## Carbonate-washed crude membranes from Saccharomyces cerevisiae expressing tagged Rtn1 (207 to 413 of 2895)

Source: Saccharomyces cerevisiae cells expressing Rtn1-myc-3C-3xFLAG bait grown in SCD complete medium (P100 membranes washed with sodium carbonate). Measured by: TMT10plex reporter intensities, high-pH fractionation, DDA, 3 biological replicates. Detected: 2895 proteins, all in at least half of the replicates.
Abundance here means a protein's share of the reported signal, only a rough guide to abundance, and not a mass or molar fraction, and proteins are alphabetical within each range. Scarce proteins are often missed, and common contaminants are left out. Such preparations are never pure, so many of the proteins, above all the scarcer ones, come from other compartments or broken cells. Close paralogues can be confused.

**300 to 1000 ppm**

| Gene | Accession | Known location |
| --- | --- | --- |
| ACS2 | P52910 | cytoplasm and nucleus |
| AIM24 | P47127 | mitochondrion |
| ALE1 | Q08548 | endoplasmic reticulum |
| ALO1 | P54783 | mitochondrion |
| ANP1 | P32629 | endoplasmic reticulum and Golgi |
| APL6 | P46682 | Golgi and cytoplasmic vesicle |
| ARB1 | P40024 | cytoplasm and nucleus |
| ATP4 | P05626 | mitochondrion |
| ATP7 | P30902 | mitochondrion |
| AVT1 | P47082 | vacuole |
| BAP2 | P38084 | cell membrane |
| BBC1 | P47068 | cytoplasm and cytoskeleton |
| BEM2 | P39960 |  |
| BIG1 | P38813 | endoplasmic reticulum |
| BMS1 | Q08965 | cytoplasm and nucleus |
| BNI1 | P41832 | cell membrane and cell projection |
| BRO1 | P48582 | cytoplasm and endosome |
| CBF5 | P33322 | nucleus and nucleolus |
| CCC1 | P47818 | Golgi and vacuole |
| CCT2 | P39076 | cytoplasm |
| CCT3 | P39077 | cytoplasm |
| CCT7 | P42943 | cytoplasm |
| CHS1 | P08004 | cell membrane |
| COP1 | P53622 | cytoplasm and Golgi |
| CPS1 | P27614 | vacuole |
| CWP1 | P28319 | secreted and cell wall |
| CYB5 | P40312 | endoplasmic reticulum and microsome membrane |
| DBP3 | P20447 | nucleus and nucleolus |
| DCP2 | P53550 | cytoplasm and p-body |
| DCR2 | Q05924 | cytoplasm |
| DLD1 | P32891 | mitochondrion |
| DNF2 | Q12675 | cell membrane |
| DNF3 | Q12674 | Golgi and endosome membrane |
| DPL1 | Q05567 | endoplasmic reticulum |
| DPP1 | Q05521 | vacuole |
| DRS1 | P32892 | nucleus and nucleolus |
| EBP2 | P36049 | nucleus and nucleolus |
| ECM29 | P38737 | cytoplasm and nucleus |
| ECM32 | P32644 | cytoplasm |
| EIS1 | Q05050 | cytoplasmic granule and cell membrane |
| EMC2 | P47133 | endoplasmic reticulum |
| EMP70 | P32802 | endosome membrane and vacuole |
| ERG26 | P53199 | endoplasmic reticulum |
| ERG27 | Q12452 | endoplasmic reticulum and lipid droplet |
| ERG3 | P32353 | endoplasmic reticulum |
| ERG9 | P29704 | endoplasmic reticulum and microsome |
| ERV41 | Q04651 | endoplasmic reticulum and Golgi |
| FLC2 | P39719 | endoplasmic reticulum |
| FMP52 | P40008 | mitochondrion |
| FPR1 | P20081 | cytoplasm and mitochondrion |
| FSF1 | Q12029 | mitochondrion |
| FUN12 | P39730 | cytoplasm |
| GAS3 | Q03655 | secreted and cell wall |
| GAS5 | Q08193 | secreted and cell wall |
| GDT1 | P38301 | Golgi |
| GET2 | P40056 | endoplasmic reticulum and Golgi |
| GGC1 | P38988 | mitochondrion |
| GIN4 | Q12263 | cytoplasm and bud neck |
| GLO3 | P38682 | Golgi |
| GLT1 | Q12680 |  |
| GPA1 | P08539 | cell membrane and endosome membrane |
| GPT2 | P36148 | lipid droplet and endoplasmic reticulum |
| GRX7 | P38068 |  |
| HEH2 | Q03281 | nucleus |
| HHF1 | P02309 | nucleus and chromosome |
| HMG1 | P12683 | endoplasmic reticulum and nucleus |
| HRD3 | Q05787 | endoplasmic reticulum |
| HTA1 | P04911 | nucleus and chromosome |
| HXT1 | P32465 | membrane |
| IFA38 | P38286 | endoplasmic reticulum |
| ILV2 | P07342 | mitochondrion |
| KAP123 | P40069 | cytoplasm and nucleus |
| KRE33 | P53914 | nucleus and nucleolus |
| KRE6 | P32486 | Golgi |
| LAM1 | P38851 | mitochondrion and endoplasmic reticulum |
| LAT1 | P12695 | mitochondrion |
| LCB1 | P25045 | cytoplasm and endoplasmic reticulum |
| LRO1 | P40345 | endoplasmic reticulum and nucleus |
| MCR1 | P36060 | mitochondrion |
| MIA40 | P36046 | mitochondrion |
| MIC10 | Q96VH5 | mitochondrion |
| MIR1 | P23641 | mitochondrion |
| MIS1 | P09440 | mitochondrion |
| MNN10 | P50108 | endoplasmic reticulum and Golgi |
| MPD2 | Q99316 | endoplasmic reticulum |
| MSC1 | Q03104 |  |
| MSC3 | Q05812 | cell membrane |
| MYO3 | P36006 | cytoplasm and cytoskeleton |
| NDC1 | P32500 | nucleus and nuclear pore complex |
| NIC96 | P34077 | nucleus and nuclear pore complex |
| NOG2 | P53742 | nucleus and nucleolus |
| NOP1 | P15646 | nucleus and nucleolus |
| NOP13 | P53883 | nucleus and nucleolus |
| NOP58 | Q12499 | nucleus and nucleolus |
| NSR1 | P27476 | nucleus and nucleolus |
| NTE1 | Q04958 | endoplasmic reticulum and lipid droplet |
| NUP157 | P40064 | nucleus and nuclear pore complex |
| NUP170 | P38181 | nucleus and nuclear pore complex |
| NUS1 | Q12063 | endoplasmic reticulum and lipid droplet |
| NVJ2 | Q06833 | endoplasmic reticulum and nucleus |
| OCH1 | P31755 | endoplasmic reticulum and Golgi |
| OLE1 | P21147 | endoplasmic reticulum |
| OM45 | P16547 | mitochondrion |
| PAT1 | P25644 | cytoplasm and nucleus |
| PBP1 | P53297 | cytoplasm and nucleus |
| PBR1 | P53878 | endoplasmic reticulum |
| PCT1 | P13259 | membrane |
| PDR12 | Q02785 | cell membrane |
| PET10 | P36139 | lipid droplet and membrane |
| PEX14 | P53112 | peroxisome |
| PEX30 | Q06169 | peroxisome |
| PFF1 | P38244 | vacuole |
| PGA3 | Q12746 | cell membrane and endoplasmic reticulum |
| PHO8 | P11491 | vacuole and cytoplasm |
| PIM1 | P36775 | mitochondrion |
| PKR1 | Q03880 | endoplasmic reticulum |
| PLB1 | P39105 | cell membrane |
| PRT1 | P06103 | cytoplasm |
| PTH2 | P34222 | cytoplasm |
| PXR1 | P53335 | nucleus and nucleolus |
| QCR2 | P07257 | mitochondrion |
| RLI1 | Q03195 | cytoplasm and nucleus |
| RNQ1 | P25367 | cytoplasm and nucleus |
| RPB2 | P08518 | nucleus |
| RPL23A | P0CX41 | cytoplasm |
| RPL24B | P24000 | cytoplasm |
| RPL30 | P14120 | cytoplasm |
| RPL37B | P51402 | cytoplasm |
| RPL42A | P0CX27 | cytoplasm |
| RPL6B | P05739 | cytoplasm |
| RPO31 | P04051 | nucleus |
| RPS15 | Q01855 | cytoplasm |
| RPS1A | P33442 | cytoplasm |
| RPT1 | P33299 | cytoplasm and nucleus |
| RPT3 | P33298 | cytoplasm and nucleus |
| RPT4 | P53549 |  |
| RRP12 | Q12754 | cytoplasm and nucleus |
| RRP14 | P36080 | nucleus and nucleolus |
| RRP3 | P38712 | nucleus |
| RSP5 | P39940 | cytoplasm and nucleus |
| SBH1 | P52870 | endoplasmic reticulum |
| SBH2 | P52871 | endoplasmic reticulum |
| SEC12 | P11655 | endoplasmic reticulum and Golgi |
| SEC21 | P32074 | cytoplasm and Golgi |
| SEC26 | P41810 | cytoplasm and Golgi |
| SEC3 | P33332 |  |
| SEC31 | P38968 | cytoplasmic vesicle and copii-coated vesicle membrane |
| SEC61 | P32915 | endoplasmic reticulum |
| SEC62 | P21825 | endoplasmic reticulum |
| SEC66 | P33754 | endoplasmic reticulum |
| SED4 | P25365 | endoplasmic reticulum and Golgi |
| SEG1 | Q04279 | cell membrane |
| SEG2 | P34250 | cell membrane |
| SEN1 | Q00416 | nucleus |
| SHR3 | Q02774 | endoplasmic reticulum |
| SIN3 | P22579 | nucleus |
| SKI3 | P17883 | cytoplasm and nucleus |
| SOF1 | P33750 | nucleus and nucleolus |
| SPB1 | P25582 | nucleus and nucleolus |
| SRP40 | P32583 |  |
| SSH1 | P38353 | endoplasmic reticulum |
| SSO2 | P39926 | membrane |
| STH1 | P32597 | nucleus |
| STT3 | P39007 | endoplasmic reticulum |
| STT4 | P37297 |  |
| SUB2 | Q07478 | nucleus |
| SUP45 | P12385 | cytoplasm |
| SYG1 | P40528 | cell membrane |
| TAO3 | P40468 |  |
| TIF4631 | P39935 | cytoplasm and p-body |
| TIM50 | Q02776 | mitochondrion |
| TOM22 | P49334 | mitochondrion |
| TOP2 | P06786 | nucleus |
| TPS2 | P31688 | cytoplasm |
| TRA1 | P38811 | nucleus |
| TRM1 | P15565 | mitochondrion and nucleus |
| TRP5 | P00931 |  |
| UBX2 | Q04228 | endoplasmic reticulum |
| URB2 | P47108 | nucleus and nucleolus |
| UTP20 | P35194 | cytoplasm and nucleus |
| UTP22 | P53254 | nucleus and nucleolus |
| VIP1 | Q06685 | cytoplasm and cytoskeleton |
| VMA13 | P41807 | vacuole |
| VMA2 | P16140 | vacuole |
| VMA6 | P32366 | vacuole |
| VPS1 | P21576 | cytoplasm and cytoskeleton |
| VPS21 | P36017 | endosome membrane and mitochondrion |
| VPS45 | P38932 | cytoplasm and vacuole |
| WBP1 | P33767 | endoplasmic reticulum |
| XRN1 | P22147 | cytoplasm and perinuclear region |
| YBR126W-A | Q8TGU7 | endoplasmic reticulum and membrane |
| YCK2 | P23292 | cell membrane |
| YCK3 | P39962 | cell membrane and nucleus |
| YET1 | P35723 | endoplasmic reticulum |
| YGR026W | P53217 | cell membrane |
| YHR045W | P38775 | membrane |
| YIL108W | P40483 | cytoplasm |
| YKT6 | P36015 | cell membrane |
| YLH47 | Q06493 | mitochondrion |
| YLR419W | Q06698 | cytoplasm |
| YME2 | P32843 | mitochondrion |
| YNL115C | P53925 | vacuole |
| YNR021W | P53723 | endoplasmic reticulum |
| YOP1 | Q12402 | endoplasmic reticulum and Golgi |
| YPK9 | Q12697 | vacuole |
| YPT6 | Q99260 | cell membrane |
| YSP2 | Q06681 | mitochondrion and endoplasmic reticulum |